== Protein abundance in gemcitabine-treated human pancreatic stellate cells (1 to 258 of 1293) ==

Pancreatic stellate cells are myofibroblast-like stromal cells that surround pancreatic tumours and are thought to contribute to drug resistance. Here they were cultured alone and exposed to the chemotherapy drug gemcitabine, a nucleoside analogue that blocks DNA synthesis. Whole-cell protein was digested with trypsin only.

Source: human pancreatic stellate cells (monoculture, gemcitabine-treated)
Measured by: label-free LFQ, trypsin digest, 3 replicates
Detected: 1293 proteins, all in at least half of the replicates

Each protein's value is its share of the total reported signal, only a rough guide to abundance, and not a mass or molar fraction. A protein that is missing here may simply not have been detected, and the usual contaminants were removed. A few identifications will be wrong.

gene_name	name	share (%)
ACTG1/ACTB	Actin, cytoplasmic 2	5.2
TPM4	Tropomyosin alpha-4 chain	1.8
CALD1	Caldesmon	1.7
ACTA2/ACTG2	Actin, aortic smooth muscle	1.4
ANXA2/ANXA2P2	Annexin A2	1.3
EEF1A1/EEF1A1P5	Elongation factor 1-alpha 1	1.2
ALDOA	Fructose-bisphosphate aldolase A	1
PPIA	Peptidyl-prolyl cis-trans isomerase A	1
GAPDH	Glyceraldehyde-3-phosphate dehydrogenase	0.98
ENO1	Alpha-enolase	0.97
TPM1	Tropomyosin alpha-1 chain	0.89
CSRP1	Cysteine and glycine-rich protein 1	0.88
MYH9	Myosin-9	0.86
TAGLN	Transgelin	0.86
PKM	Pyruvate kinase PKM	0.83
UCHL1	Ubiquitin carboxyl-terminal hydrolase isozyme L1	0.8
FLNC	Filamin-C	0.79
S100A6	Protein S100-A6	0.77
TMSB10	Thymosin beta-10	0.73
PRDX1	Peroxiredoxin-1	0.69
TPI1	Triosephosphate isomerase	0.66
PFN1	Profilin-1	0.64
S100A11	Protein S100-A11	0.61
MT2A/MT1G	Metallothionein-2	0.61
FLNA	Filamin-A	0.59
NME2	Nucleoside diphosphate kinase B	0.57
ANXA1	Annexin A1	0.56
CFL1	Cofilin-1	0.55
CLIC4	Chloride intracellular channel protein 4	0.55
HSPB6	Heat shock protein beta-6	0.55
HSPB1	Heat shock protein beta-1	0.54
CALU	Calumenin	0.53
LDHA	L-lactate dehydrogenase A chain	0.51
LGALS1	Galectin-1	0.5
TXN	Thioredoxin	0.48
PGK1	Phosphoglycerate kinase 1	0.48
ALDOC	Fructose-bisphosphate aldolase C	0.48
DSTN	Destrin	0.47
TAGLN2	Transgelin-2	0.46
MSN	Moesin	0.46
MYL6	Myosin light polypeptide 6	0.45
ARHGDIA	Rho GDP-dissociation inhibitor 1	0.44
WDR1	WD repeat-containing protein 1	0.44
CALR	Calreticulin	0.43
CTSB	Cathepsin B	0.43
PLS3	Plastin-3	0.43
P4HB	Protein disulfide-isomerase	0.42
YWHAZ	14-3-3 protein zeta/delta	0.41
ANXA5	Annexin A5	0.41
HMGN2	Non-histone chromosomal protein HMG-17	0.41
SFN	14-3-3 protein sigma	0.4
TMSB4X	Thymosin beta-4	0.39
VIM	Vimentin	0.38
NPM1	Nucleophosmin	0.38
PPIB	Peptidyl-prolyl cis-trans isomerase B	0.38
AHNAK	Neuroblast differentiation-associated protein AHNAK	0.38
HSPA8	Heat shock cognate 71 kDa protein	0.37
PREP	Prolyl endopeptidase	0.36
YWHAE	14-3-3 protein epsilon	0.36
ACTN4	Alpha-actinin-4	0.36
LASP1	LIM and SH3 domain protein 1	0.35
HSPA5	Endoplasmic reticulum chaperone BiP	0.34
S100A10	Protein S100-A10	0.33
RAN	GTP-binding nuclear protein Ran	0.32
HSP90B1	Endoplasmin	0.32
PGAM1	Phosphoglycerate mutase 1	0.31
TUBB4B	Tubulin beta-4B chain	0.31
SH3BGRL3	SH3 domain-binding glutamic acid-rich-like protein 3	0.3
FKBP10	Peptidyl-prolyl cis-trans isomerase FKBP10	0.3
YWHAG	14-3-3 protein gamma	0.3
PDIA3	Protein disulfide-isomerase A3	0.29
TUBA1B	Tubulin alpha-1B chain	0.28
CAP1	Adenylyl cyclase-associated protein 1	0.28
PEBP1	Phosphatidylethanolamine-binding protein 1	0.27
SERPINH1	Serpin H1	0.26
ACTN1	Alpha-actinin-1	0.26
HSP90AB1	Heat shock protein HSP 90-beta	0.25
GSTP1	Glutathione S-transferase P	0.24
MYH10	Myosin-10	0.24
MIF	Macrophage migration inhibitory factor	0.24
TTN	Titin	0.24
SEPTIN7	Septin-7	0.23
MDH2	Malate dehydrogenase, mitochondrial	0.23
EEF2	Elongation factor 2	0.23
SEPTIN2	Septin-2	0.23
HNRNPA2B1	Heterogeneous nuclear ribonucleoproteins A2/B1	0.23
MAP4	Microtubule-associated protein 4	0.23
MYL12A/MYL12B	Myosin regulatory light chain 12A	0.23
EHD2	EH domain-containing protein 2	0.22
PEA15	Astrocytic phosphoprotein PEA-15	0.22
CORO1C	Coronin-1C	0.22
CD59	CD59 glycoprotein	0.21
EIF5A/EIF5A2/EIF5AL1	Eukaryotic translation initiation factor 5A-1	0.21
CSRP2	Cysteine and glycine-rich protein 2	0.21
LDHB	L-lactate dehydrogenase B chain	0.21
PARK7	Parkinson disease protein 7	0.21
HSPA6/HSPA7	Heat shock 70 kDa protein 6	0.21
CLIC1	Chloride intracellular channel protein 1	0.21
SUMO2	Small ubiquitin-related modifier 2	0.2
GSN	Gelsolin	0.2
FHL2	Four and a half LIM domains protein 2	0.2
TPM3	Tropomyosin alpha-3 chain	0.2
MYDGF	Myeloid-derived growth factor	0.2
HSPA9	Stress-70 protein, mitochondrial	0.2
DPYSL2	Dihydropyrimidinase-related protein 2	0.2
ANXA6	Annexin A6	0.18
SERPINB2	Plasminogen activator inhibitor 2	0.18
HMGA1	High mobility group protein HMG-I/HMG-Y	0.18
HNRNPA1/HNRNPA1L2/HNRNPA1L3	Heterogeneous nuclear ribonucleoprotein A1	0.18
HSPE1	10 kDa heat shock protein, mitochondrial	0.17
EEF1B2	Elongation factor 1-beta	0.17
TPT1	Translationally-controlled tumor protein	0.17
TXNRD1	Thioredoxin reductase 1, cytoplasmic	0.17
SYNE2	Nesprin-2	0.16
RPLP2	Large ribosomal subunit protein P2	0.16
CNN1	Calponin-1	0.16
VCL	Vinculin	0.16
GPI	Glucose-6-phosphate isomerase	0.16
RCN1	Reticulocalbin-1	0.15
LGALS3	Galectin-3	0.15
HSP90AA1	Heat shock protein HSP 90-alpha	0.15
TKT	Transketolase	0.15
GLRX	Glutaredoxin-1	0.15
NAP1L4	Nucleosome assembly protein 1-like 4	0.15
HMGB1/HMGB1P1	High mobility group protein B1	0.15
RPL13	Large ribosomal subunit protein eL13	0.15
S100A4	Protein S100-A4	0.15
ARPC5	Actin-related protein 2/3 complex subunit 5	0.15
TPM2	Tropomyosin beta chain	0.15
RPL4	Large ribosomal subunit protein uL4	0.15
CNN3	Calponin-3	0.14
RPL35	Large ribosomal subunit protein uL29	0.14
HINT1	Adenosine 5'-monophosphoramidase HINT1	0.14
EZR	Ezrin	0.14
VCP	Transitional endoplasmic reticulum ATPase	0.14
TXNDC5	Thioredoxin domain-containing protein 5	0.14
PRDX2	Peroxiredoxin-2	0.14
PRDX5	Peroxiredoxin-5, mitochondrial	0.14
SEPTIN11	Septin-11	0.14
GSTO1	Glutathione S-transferase omega-1	0.14
HSPA1B/HSPA1A	Heat shock 70 kDa protein 1B	0.14
GARS1	Glycine--tRNA ligase	0.14
LMNA	Prelamin-A/C	0.14
FSCN1	Fascin	0.14
RPL26/RPL26L1	Large ribosomal subunit protein uL24	0.13
PALLD	Palladin	0.13
RHOA	Transforming protein RhoA	0.13
TAX1BP3	Tax1-binding protein 3	0.13
PDIA4	Protein disulfide-isomerase A4	0.13
HSPD1	60 kDa heat shock protein, mitochondrial	0.13
FTH1	Ferritin heavy chain	0.13
FHL1	Four and a half LIM domains protein 1	0.13
ZYX	Zyxin	0.13
ATP5IF1	ATPase inhibitor, mitochondrial	0.13
AP2A1	AP-2 complex subunit alpha-1	0.13
RPL6	Large ribosomal subunit protein eL6	0.13
TUBB	Tubulin beta chain	0.13
YWHAB	14-3-3 protein beta/alpha	0.12
PRKCSH	Glucosidase 2 subunit beta	0.12
RPS3	Small ribosomal subunit protein uS3	0.12
EEF1D	Elongation factor 1-delta	0.12
GDI2	Rab GDP dissociation inhibitor beta	0.12
FLNB	Filamin-B	0.12
RPL28	Large ribosomal subunit protein eL28	0.12
CRYAB	Alpha-crystallin B chain	0.12
CYCS	Cytochrome c	0.12
RNH1	Ribonuclease inhibitor	0.12
PRDX6	Peroxiredoxin-6	0.12
PSAT1	Phosphoserine aminotransferase	0.12
RPS25	Small ribosomal subunit protein eS25	0.12
EEA1	Early endosome antigen 1	0.12
H2AC14/H2AC12/H2AJ/…	Histone H2A type 1-J	0.12
PDLIM5	PDZ and LIM domain protein 5	0.12
RPS2	Small ribosomal subunit protein uS5	0.12
NCL	Nucleolin	0.12
PDLIM1	PDZ and LIM domain protein 1	0.12
H2BC9/H2BC11/H2BC17/…	Histone H2B type 1-H	0.11
TALDO1	Transaldolase	0.11
MVP	Major vault protein	0.11
CNN2	Calponin-2	0.11
CAVIN1	Caveolae-associated protein 1	0.11
COTL1	Coactosin-like protein	0.11
EEF1G	Elongation factor 1-gamma	0.11
RPS18	Small ribosomal subunit protein uS13	0.11
SEPTIN9	Septin-9	0.11
RPS6	Small ribosomal subunit protein eS6	0.11
PURB	Transcriptional regulator protein Pur-beta	0.11
RPS3A	Small ribosomal subunit protein eS1	0.11
RPL27A	Large ribosomal subunit protein uL15	0.11
CFL2	Cofilin-2	0.11
RPS8	Small ribosomal subunit protein eS8	0.11
YWHAQ	14-3-3 protein theta	0.11
DBN1	Drebrin	0.11
SUMF2	Inactive C-alpha-formylglycine-generating enzyme 2	0.11
THY1	Thy-1 membrane glycoprotein	0.11
RPL22/RPL22L1	Large ribosomal subunit protein eL22	0.11
RPL32	Large ribosomal subunit protein eL32	0.11
RPL19	Large ribosomal subunit protein eL19	0.11
RPS7	Small ribosomal subunit protein eS7	0.11
CTTN	Src substrate cortactin	0.1
S100A13	Protein S100-A13	0.1
RPS19	Small ribosomal subunit protein eS19	0.1
GANAB	Neutral alpha-glucosidase AB	0.1
PFN2	Profilin-2	0.1
HNRNPK	Heterogeneous nuclear ribonucleoprotein K	0.1
RPS12	Small ribosomal subunit protein eS12	0.1
ARPC1B	Actin-related protein 2/3 complex subunit 1B	0.1
HNRNPD	Heterogeneous nuclear ribonucleoprotein D0	0.1
SCRN1	Secernin-1	0.1
RPL29	Large ribosomal subunit protein eL29	0.1
UBA52/RPS27A/UBB/…	Ubiquitin-ribosomal protein eL40 fusion protein	0.1
SOD1	Superoxide dismutase [Cu-Zn]	0.1
VAT1	Synaptic vesicle membrane protein VAT-1 homolog	0.099
RPS15	Small ribosomal subunit protein uS19	0.099
MDH1	Malate dehydrogenase, cytoplasmic	0.099
RPL10/RPL10L	Large ribosomal subunit protein uL16	0.098
TBCA	Tubulin-specific chaperone A	0.098
RPL13A	Large ribosomal subunit protein uL13	0.097
CBR1	Carbonyl reductase [NADPH] 1	0.096
G6PD	Glucose-6-phosphate 1-dehydrogenase	0.096
RPS17	Small ribosomal subunit protein eS17	0.095
MPRIP	Myosin phosphatase Rho-interacting protein	0.094
ACTR2	Actin-related protein 2	0.093
ARPC3	Actin-related protein 2/3 complex subunit 3	0.093
NARS1	Asparagine--tRNA ligase, cytoplasmic	0.093
RPL14	Large ribosomal subunit protein eL14	0.092
CAPZB	F-actin-capping protein subunit beta	0.092
ERP29	Endoplasmic reticulum resident protein 29	0.091
PSAP	Prosaposin	0.091
RPS11	Small ribosomal subunit protein uS17	0.091
RPL7A	Large ribosomal subunit protein eL8	0.09
SET/SETSIP	Protein SET	0.089
UBA1	Ubiquitin-like modifier-activating enzyme 1	0.089
CTSD	Cathepsin D	0.088
PGM1	Phosphoglucomutase-1	0.088
RPL35A	Large ribosomal subunit protein eL33	0.088
RPL31	Large ribosomal subunit protein eL31	0.088
ADH5	Alcohol dehydrogenase class-3	0.088
NQO1	NAD(P)H dehydrogenase [quinone] 1	0.087
TLN1	Talin-1	0.087
SH3BGRL	Adapter SH3BGRL	0.087
RPL11	Large ribosomal subunit protein uL5	0.086
H3-3A	Histone H3.3	0.086
STMN1	Stathmin	0.086
ELOC	Elongin-C	0.085
TUFM	Elongation factor Tu, mitochondrial	0.084
RPL23A	Large ribosomal subunit protein uL23	0.084
LAMP1	Lysosome-associated membrane glycoprotein 1	0.084
LIMA1	LIM domain and actin-binding protein 1	0.083
RPL5	Large ribosomal subunit protein uL18	0.083
RPS10	Small ribosomal subunit protein eS10	0.083
MTHFD1	C-1-tetrahydrofolate synthase, cytoplasmic	0.083
SPARC	SPARC	0.082
TPD52L2	Tumor protein D54	0.082
PPP2R1A	Serine/threonine-protein phosphatase 2A 65 kDa regulatory subunit A alpha isoform	0.082
STIP1	Stress-induced-phosphoprotein 1	0.081
RPS20	Small ribosomal subunit protein uS10	0.081
PRDX3	Thioredoxin-dependent peroxide reductase, mitochondrial	0.081

Smooth-muscle-type contractile proteins dominate: smooth muscle actin, tropomyosins 1 and 4, caldesmon, transgelin, CSRP1, HSPB6 and filamin-C. This is typical of activated, myofibroblast-like stellate cells.